secD (Protein translocase subunit SecD), Pseudomonas putida [Q88PL5]

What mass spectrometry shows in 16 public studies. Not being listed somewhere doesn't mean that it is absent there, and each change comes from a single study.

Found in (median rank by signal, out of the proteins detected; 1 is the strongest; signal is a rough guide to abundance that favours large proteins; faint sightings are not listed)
cultured cells [rank 340 of 2000 (15 studies, middle half 270 to 380)]

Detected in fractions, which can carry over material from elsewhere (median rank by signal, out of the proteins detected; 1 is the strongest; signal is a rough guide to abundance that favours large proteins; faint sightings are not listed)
cultured cells, membranes [rank 340 of 2400 (1 study)]

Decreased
engineered Pseudomonas putida KT2440 strain 2162 cells; gacA deletion vs parent strain: 1.7-fold (n=4)